== Ric8a (Chaperone Ric-8A), Mus musculus ==

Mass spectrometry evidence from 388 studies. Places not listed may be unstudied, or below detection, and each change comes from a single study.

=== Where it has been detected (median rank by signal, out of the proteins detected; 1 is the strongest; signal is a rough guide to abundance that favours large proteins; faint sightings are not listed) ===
- blood myeloid cells: #440 of 6000 (1 study)
- activated CD4+ T cells: #990 of 4600 (2 studies, 780 to 1200)
- mast cells: #1200 of 6600 (1 study)
- embryo head: #1600 of 7400 (1 study)
- AML cells: #1400 of 5600 (1 study)
- pre-B cells: #1100 of 3100 (1 study)
- colon: #1600 of 6100 (6 studies, 890 to 4600)
- primary myoblasts: #1600 of 6000 (1 study)
- lens fiber cells: #1000 of 2300 (1 study)
- cultured hippocampal neurons: #1400 of 4400 (1 study)
- cytotoxic T cells: #1700 of 6600 (5 studies, 1500 to 1900)
- primary neurons: #2100 of 9200 (1 study)
- fetal liver HSPCs: #1400 of 3800 (1 study)
- natural killer cells: #1500 of 4600 (2 studies, 1500 to 1600)
- NSC-34 cells: #1800 of 6300 (1 study)
- peripheral nerve: #1300 of 2900 (1 study)
- podocytes: #2000 of 7400 (1 study)
- neural stem cells: #1900 of 6000 (2 studies, 1100 to 2600)
- glomeruli: #2400 of 9700 (1 study)
- spleen B cells: #1800 of 5900 (2 studies, 1800 to 1900)
- naive CD4+ T cells: #1600 of 4200 (2 studies, 1200 to 1900)
- Ba/F3 cells: #1800 of 5300 (2 studies, 1500 to 2100)
- RAW264.7 cells: #1800 of 5100 (4 studies, 770 to 3700)
- lens: #1400 of 3100 (2 studies, 1400 to 1500)
- activated B cells: #2300 of 7800 (2 studies, 2100 to 2400)
- C2C12 myotubes: #1900 of 5300 (2 studies, 340 to 3400)
- cortical astrocytes: #2100 of 6500 (1 study)
- fibroblasts: #2300 of 7900 (1 study)
- C2C12 cells: #2100 of 6100 (2 studies, 1900 to 2200)
- sciatic nerve: #2100 of 6400 (5 studies, 1800 to 3100)
- hippocampal neurons: #2400 of 8000 (1 study)
- colon epithelial cells: #2300 of 6800 (3 studies, 1400 to 4300)
- bone marrow-derived macrophages: #2200 of 6200 (7 studies, 2000 to 3500)
- neuroblastoma tumor: #2500 of 8200 (2 studies, 1200 to 3700)
- B cells: #2100 of 6000 (3 studies, 1800 to 2300)
- pericytes: #1900 of 5000 (1 study)
- embryonic cerebral cortex: #2200 of 6200 (2 studies, 2100 to 2200)
- skeletal muscle: #2400 of 7500 (2 studies, 1200 to 3600)
- midbrain: #2000 of 5100 (1 study)
- CD8+ T cells: #2300 of 6500 (14 studies, middle half 2000 to 2600)
- cortical neurons (Mus musculus with West Nile virus): #2000 of 4800 (1 study)
- NIH-3T3 cells: #2100 of 5300 (6 studies, 800 to 3400)
- thalamus: #2700 of 8800 (1 study)
- cortical neurons: #2100 of 5500 (7 studies, 1600 to 2500)
- naive CD8+ T cells: #2000 of 4700 (2 studies, 1700 to 2300)
- corpus callosum: #2100 of 5100 (2 studies, 1900 to 2200)
- spleen: #2500 of 7500 (9 studies, middle half 1900 to 3200)
- nucleus pulposus: #1900 of 4300 (1 study)
- cardiac outflow tract: #2300 of 6200 (1 study)
- AML12 cells: #2200 of 5800 (2 studies, 1700 to 2800)
- Th17 cells: #2000 of 4600 (2 studies, 1700 to 2400)
- MutuDC cells: #2400 of 6400 (1 study)
- lymph node T cells: #2500 of 7000 (1 study)
- nucleus accumbens: #2200 of 5400 (1 study)
- calvarial osteoblasts: #2100 of 4800 (1 study)
- kidney glomerulus: #2800 of 8800 (1 study)
- thymus: #2700 of 7800 (3 studies, 2000 to 3100)
- immortalized bone marrow-derived macrophages: #2400 of 6300 (1 study)
- hypothalamus: #2600 of 7100 (3 studies, 2300 to 3200)
- lung: #2600 of 6600 (11 studies, middle half 2200 to 3200)
- forebrain: #2700 of 7600 (1 study)
- small cell lung cancer cells: #2400 of 5700 (1 study)
- reticulocytes: #1600 of 2500 (1 study)
- blood basophils: #1900 of 3700 (1 study)
- Pfa1 cells: #2100 of 4100 (1 study)
- ML-1 cells: #2700 of 7000 (1 study)
- hippocampus: #2400 of 5200 (23 studies, middle half 2100 to 2700)
- embryonic fibroblasts: #2600 of 6500 (18 studies, middle half 2300 to 3100)
- cortex: #2400 of 5400 (2 studies, 2200 to 2600)
- lung neutrophils: #2100 of 4200 (1 study)
- alveolar macrophages: #2100 of 4000 (1 study)
- lung fibroblasts: #2800 of 7100 (1 study)
- dorsal root ganglion: #2900 of 7900 (3 studies, 2000 to 3400)
- bone marrow: #2900 of 7600 (2 studies, 2200 to 3600)
- diaphragm: #2600 of 6100 (1 study)
- peritoneal mast cells: #2300 of 4700 (1 study)
- muscle: #2000 of 3500 (1 study)
- Hepa 1-6 cells: #2900 of 7800 (1 study)
- dentate gyrus: #2300 of 4700 (1 study)
- Hoxb8-derived macrophages: #2400 of 5100 (2 studies, 2100 to 2700)
- muscle stem cells: #2800 of 6900 (1 study)
- γδT17 cells: #2600 of 6100 (1 study)
- Th2 cells: #2900 of 7200 (2 studies, 2600 to 3100)
- CD4+ T cells: #2900 of 7100 (7 studies, 2500 to 3700)
- spinal cord stem cell cultures: #3000 of 7700 (1 study)
- BMA3.1A7 cells: #2500 of 5500 (1 study)
- E0771 cells: #2700 of 6000 (1 study)
- MEF cells: #2500 of 5100 (1 study)
- brain: #2600 of 5800 (35 studies, middle half 2300 to 2800)
- tenocytes: #2700 of 6200 (1 study)
- aorta: #2400 of 4600 (2 studies, 1900 to 2800)
- blood progenitor cells: #3200 of 8300 (1 study)
- peritoneal macrophages: #2900 of 6800 (1 study)
- bone marrow neutrophils: #2200 of 4000 (3 studies, 2200 to 2300)
- N9 microglia: #2800 of 6300 (1 study)
- spinal cord macrophages: #3200 of 8400 (1 study)
- T cells: #2900 of 6800 (2 studies, 2500 to 3300)
- embryonic stem cells: #2600 of 5300 (20 studies, middle half 2100 to 3000)
- neocortex: #2500 of 5100 (1 study)
- mini-oocytes: #2800 of 6000 (1 study)
- retina: #2800 of 6100 (5 studies, 2200 to 3800)
- peritoneal exudate cells: #2400 of 4700 (1 study)
- hepatoma cells: #3300 of 8600 (1 study)
- skin fibroblasts: #2600 of 5400 (1 study)
- prefrontal cortex: #2700 of 5600 (4 studies, 2200 to 3100)
- somites: #3100 of 7500 (1 study)
- heart left ventricle: #2600 of 5100 (1 study)
- cultured microglia: #3100 of 7000 (1 study)
- striatum: #2800 of 5700 (5 studies, 1900 to 3700)
- intestinal epithelial cells: #3100 of 7300 (1 study)
- embryo: #2800 of 5700 (1 study)
- spleen T cells: #2100 of 3300 (1 study)
- frontal cortex: #2400 of 4200 (1 study)
- mixed forebrain culture: #2100 of 3300 (1 study)
- kidney: #3100 of 6700 (10 studies, middle half 3000 to 4800)
- cortico-hippocampal neurons: #2300 of 3800 (1 study)
- marginal zone B cells: #2600 of 4900 (1 study)
- splenic marginal zone B cells: #2600 of 4900 (1 study)
- anterior presomitic mesoderm: #3300 of 7500 (1 study)
- cerebral cortex: #3100 of 6500 (10 studies, middle half 2800 to 3300)
- B16-F10 cells: #3300 of 7400 (1 study)
- hematopoietic progenitor cells: #3100 of 6600 (1 study)
- pancreatic islets: #3300 of 7200 (4 studies, 2400 to 3700)
- cerebellum: #3100 of 6500 (4 studies, 2800 to 3800)
- visceral adipose tissue: #3600 of 8700 (1 study)
- J774A.1 cells: #3000 of 5900 (1 study)
- bone marrow-derived dendritic cells: #2200 of 3200 (1 study)
- paw skin: #3200 of 6900 (2 studies, 3200 to 3300)
- gonadal white adipocytes: #3400 of 7600 (1 study)
- subcutaneous adipose tissue: #3700 of 8700 (1 study)
- small intestine: #3100 of 6000 (2 studies, 2800 to 3300)
- IMG microglial cells: #3500 of 7700 (2 studies, 3300 to 3600)
- head: #3000 of 5800 (1 study)
- posterior presomitic mesoderm: #3400 of 7400 (1 study)
- submandibular gland: #2400 of 3600 (1 study)
- cortical cultures (Mus musculus with Human alphaherpesvirus 1): #2600 of 4100 (1 study)
- gonadal adipose tissue: #3200 of 6400 (1 study)
- epididymal white adipose tissue: #3300 of 6700 (2 studies, 3100 to 3500)
- bone marrow pro/pre-B cells: #2600 of 4200 (1 study)
- large intestine: #3500 of 7300 (1 study)
- microglia: #3400 of 7000 (5 studies, 2700 to 5400)
- thoracic aorta: #3600 of 7900 (1 study)
- adipose tissue: #3300 of 6500 (1 study)
- subcutaneous white adipose tissue: #3200 of 6100 (3 studies, 2500 to 3400)
- liver-recruited macrophages: #2800 of 4600 (1 study)
- sublingual gland: #2600 of 3900 (1 study)
- ileum: #3300 of 6100 (1 study)
- preMegE bone marrow progenitors: #2700 of 4200 (1 study)
- preosteoclasts: #3200 of 5600 (1 study)
- round spermatids: #3500 of 7000 (1 study)
- proximal colon: #3300 of 5900 (1 study)
- dentate gyrus granule cell layer: #2600 of 3700 (1 study)
- distal colon: #3300 of 6000 (1 study)
- bEnd.3 cells: #3100 of 5300 (2 studies, 2700 to 3500)
- immortalized macrophages: #3000 of 4900 (1 study)
- iKras PDAC cells: #3100 of 5100 (1 study)
- heart: #3300 of 5900 (7 studies, 1600 to 4700)
- pancreas: #3700 of 7400 (2 studies, 3400 to 4100)
- lung adenocarcinoma cells: #3200 of 5500 (1 study)
- brain endothelial cells: #3500 of 6400 (2 studies, 2400 to 4600)
- astrocytes: #3600 of 6800 (2 studies, 2900 to 4300)
- LM3 cells: #3300 of 5800 (1 study)
- spermatogonia: #3700 of 7300 (1 study)
- stomach: #3900 of 7700 (3 studies, 3000 to 4000)
- kidney medullary cells: #2900 of 4200 (1 study)
- T-cell blasts: #2900 of 4100 (1 study)
- liver endothelial cells: #2900 of 4100 (1 study)
- Hoxb8 progenitor cells: #3100 of 4800 (1 study)
- bone marrow inflammatory monocytes: #3700 of 6700 (1 study)
- testis: #4100 of 8400 (3 studies, 2100 to 4600)
- gastruloids: #3400 of 5500 (1 study)
- cortical cultures: #3000 of 4200 (1 study)
- CGR8 cells: #3500 of 6000 (1 study)
- liver: #3800 of 6800 (18 studies, middle half 2900 to 4000)
- liver sinusoidal endothelial cells: #3700 of 6500 (1 study)
- BV-2 cells: #3600 of 6200 (3 studies, 1400 to 3600)
- lung tumor: #3500 of 5500 (1 study)
- forebrain excitatory neurons: #3200 of 4700 (1 study)
- brown adipose tissue: #3800 of 6600 (2 studies, 3100 to 4600)
- B16 cells: #3500 of 5600 (1 study)
- ovary: #4000 of 6900 (2 studies, 3600 to 4300)
- pluripotent stem cells: #4000 of 7000 (1 study)
- femur: #3800 of 6200 (1 study)
- pancreatic cancer organoids: #3500 of 5100 (1 study)
- activated splenocytes: #3500 of 5000 (1 study)
- LLC cells: #3700 of 5500 (1 study)
- spermatocytes: #4200 of 7000 (1 study)
- intestine: #4500 of 7800 (2 studies, 3800 to 5300)
- MIN6 cells: #4700 of 8300 (1 study)
- splenic red pulp macrophages: #4100 of 6400 (1 study)
- pelvis: #4100 of 6100 (1 study)
- forearm bone: #4200 of 6400 (1 study)
- MH22a cells: #4200 of 6300 (1 study)
- pancreatic cancer cells: #4400 of 7100 (1 study)
- mammary xenograft tumor (Homo sapiens with Mus musculus): #5400 of 8100 (1 study)

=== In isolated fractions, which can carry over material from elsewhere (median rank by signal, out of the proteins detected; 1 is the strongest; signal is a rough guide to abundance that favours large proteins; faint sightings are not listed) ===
- cortical neuron neurites, neurites: #1100 of 4500 (1 study)
- primary myoblasts, cytoplasm: #1100 of 3800 (1 study)
- bone marrow, cytoplasm: #1600 of 7300 (1 study)
- cortical neuron soma, soma: #1700 of 5800 (1 study)
- C2C12 cells, cytoplasm: #1900 of 6900 (1 study)
- hippocampus, cytosol: #2000 of 7800 (1 study)
- cerebral cortex, cytosol: #2300 of 8200 (1 study)

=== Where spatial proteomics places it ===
- cytosol: E14TG2a cells
- cytoplasm: liver

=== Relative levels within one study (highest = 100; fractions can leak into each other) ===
- brain 100, liver 61, kidney 52
- brain 100, bone marrow 87, spleen 76, lung 76, down to heart 31
- dorsal root ganglion 100, sciatic nerve 93, dorsal spinal cord 60, paw skin 48
- fractions of neural stem cells: cytosol 100, whole 77, nucleus 23

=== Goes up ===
- primary B cells from mouse lymph nodes | activated vs naive | 2-fold (n=3)
- mouse embryonic fibroblasts and early iPSC colonies during reprogramming with Yamanaka factors | day 3 vs day 0 of reprogramming, wild-type | 2.3-fold (n=3)
- mouse embryonic fibroblasts and early iPSC colonies during reprogramming with Yamanaka factors | day 3 vs day 0 of reprogramming, CYLD-deficient | 2.2-fold (n=3)
- mouse EPP2 pancreatic cancer cells with doxycycline-induced Cas9 | Elp3 knockout vs control, both with 50 nM rapamycin | 1.6-fold (n=5)
- immortalized adult-derived mouse microglial (IMG) cells | LPS (24 h) vs untreated, in wild type cells | 1.6-fold (n=3)
- immortalized mouse macrophages (wild type) | LPS (6 h) vs untreated | 2.5-fold (n=3)
- immortalized mouse macrophages (wild type) | LPS (24 h) vs untreated | 3-fold (n=3)
- immortalized mouse macrophages with CRISPR MARCKS knockout | LPS (6 h) vs untreated, in MARCKS knockout cells | 2.6-fold (n=3)
- immortalized mouse macrophages with CRISPR MARCKS knockout | LPS (24 h) vs untreated, in MARCKS knockout cells | 3.2-fold (n=3)
- mouse kidney medullary (KM) cells | ethanol vs untreated, in wild-type cells | 2.5-fold (n=3)
- mouse kidney medullary (KM) cells | ethanol vs untreated, in Bbs4 knockout cells | 2.9-fold (n=3)
- liver of mice | advanced NASH (fibrotic) vs normal | 1.8-fold (n=8)
- oocyte-like cells (mini-oocytes) induced in culture from mouse embryonic stem cells vs fully grown oocytes collected from ovaries of mice | 4F mini-oocytes (day 21) vs in vivo fully grown oocytes | 3.5-fold (n=3)
- oocyte-like cells (mini-oocytes) induced in culture from mouse embryonic stem cells vs fully grown oocytes collected from ovaries of mice | 8F mini-oocytes (day 21) vs in vivo fully grown oocytes | 3.7-fold (n=3)
- neocortex lysate of CD-1 mice | E15.5 vs E14 | 1.7-fold (n=3)
- pancreas of mice | cerulein-induced acute pancreatitis vs sham | 1.6-fold (n=6)
- RAW264.7-Dox-Cas9 mouse macrophage cells with Cas9 induced by doxycycline | Psmb7 knockout vs ROSA control knockout, untreated | 1.6-fold (n=3)

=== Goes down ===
- primary B cells from mouse lymph nodes, activated in culture | LPS + IL-4 stimulation vs naive | 1.5-fold (n=3)
- EpCAM+ colonic epithelial cells sorted from distal colon of C57BL/6 mice | wild-type C. rodentium-attached cells (6 dpi) vs uninfected | 1.5-fold (n=3)
- EpCAM+ colonic epithelial cells sorted from distal colon of C57BL/6 mice | CRM12 C. rodentium-attached cells (6 dpi) vs uninfected | 1.6-fold (n=3)
- immortalized mouse embryonic fibroblasts | Clpp knockout vs control, both with non-targeting siRNA | 1.5-fold (n=3)
- ZFP143-FKBP knock-in E14 mouse embryonic stem cells | dTAG-V1 (24 h) vs DMSO | 2.6-fold (n=4)
- mouse embryonic stem cell-derived gastruloids | 48 h vs 0 h | 1.9-fold (n=3)
- mouse embryonic stem cell-derived gastruloids | 96 h vs 0 h | 1.9-fold (n=3)
- mouse embryonic stem cell-derived gastruloids | 120 h vs 0 h | 1.5-fold (n=3)
- kidney of C57BL/6J mice | 4 weeks vs 1 week of age | 1.5-fold (n=10)
- cultured primary mouse mast cells | IL-4 vs untreated | 1.6-fold (n=4)
- cultured primary mouse mast cells | IgE and IL-4 vs untreated | 1.8-fold (n=4)
- mouse embryonic fibroblast (MEF) cells | osmotic stress (sucrose 450 mosm/L, 24 h) vs control medium, both mock transfected | 2-fold (n=5)
- mouse embryonic fibroblast (MEF) cells | osmotic stress (sucrose 450 mosm/L, 24 h) vs control medium, both Bpgm knockdown | 1.7-fold (n=5)
- mouse NIH-3T3 fibroblasts | valinomycin with oleic acid vs valinomycin alone | 2.7-fold (n=3)
- oocytes isolated from mouse ovaries | postnatal day 15 vs day 10 | quantified only in P10 (n=6)

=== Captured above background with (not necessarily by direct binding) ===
- immunoprecipitates from adult mouse brain lysates | anti-Gαo immunoprecipitate (GDP-treated lysate) vs control IgG immunoprecipitate | quantified only in Gαo GDP (n=3)
- immunoprecipitates from adult mouse brain lysates | anti-Gαo immunoprecipitate (GTPγS-treated lysate) vs control IgG immunoprecipitate | quantified only in Gαo GTPγS (n=3)
- Strep-Tactin pull-downs from short-term expanded primary CD4+ T cells of mice | CD5-OST pull-down vs wild-type control pull-down, not stimulated | quantified only in CD5 unstimulated (n=3)
- Strep-Tactin pull-downs from short-term expanded primary CD4+ T cells of mice | CD5-OST pull-down vs wild-type control pull-down, anti-CD3 and anti-CD4 stimulation for 30 s | quantified only in CD5 30 s (n=3)
- Strep-Tactin pull-downs from short-term expanded primary CD4+ T cells of mice | CD5-OST pull-down vs wild-type control pull-down, anti-CD3 and anti-CD4 stimulation for 300 s | quantified only in CD5 300 s (n=3)

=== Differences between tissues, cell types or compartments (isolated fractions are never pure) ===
- Mus musculus | brain capillary fraction vs whole brain lysate | 2.9-fold lower (n=4)
- Mus musculus | isolated brain endothelial cells vs full brain tissue | 1.5-fold lower (n=4)
- Mus musculus | dorsal spinal cord vs dorsal root ganglia | 1.6-fold lower (n=6)
- Mus musculus | kidney vs brain | 1.6-fold lower (n=2)
- Mus musculus | kidney vs brain | 2-fold lower (n=2)
- Mus musculus | liver vs brain | 1.3-fold lower (n=2)
- Mus musculus | liver vs brain | 1.6-fold lower (n=2)
- mouse neural stem cells | nucleus vs whole cell input | 3.4-fold lower (n=4)
- mouse neural stem cells | nucleus vs cytosol | 4.5-fold lower (n=4)
- Mus musculus T-cell blasts | CD8+ vs CD4+ T-cell blast lysate | 1.9-fold higher (n=3)

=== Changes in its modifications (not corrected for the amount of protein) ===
- S435 phosphorylation (Q3TIR3): cultured hippocampal neurons from mouse embryos (DIV21) | high KCl (56 mM, 5 min) vs low KCl (5.6 mM, 5 min) | 1.7-fold higher (n=4)
- S435 phosphorylation (Q3TIR3): quiescent primary lung fibroblasts from mice, grown to confluence in culture | 32 °C vs 37 °C, both in 350 mOsm/l medium | 1.3-fold higher (n=2)
- S501 phosphorylation (Q3TIR3): 3T3-L1 adipocytes differentiated in culture from fibroblasts | BCNU and auranofin (2 h) vs untreated, both stimulated with insulin | 1.7-fold lower (n=4)
- S501 phosphorylation (Q3TIR3): 3T3-L1 adipocytes differentiated in culture from fibroblasts | insulin stimulation vs no insulin, both untreated | 2.7-fold higher (n=4)
- S501 phosphorylation (Q3TIR3): mouse 3T3-L1 adipocytes differentiated in culture | insulin (100 nM, 10 min) vs no insulin, in control cells | 1.5-fold higher (n=6)
- S501 phosphorylation (Q3TIR3): mouse 3T3-L1 adipocytes differentiated in culture | insulin (100 nM, 10 min) vs no insulin, in dexamethasone-treated cells | 1.6-fold higher (n=4)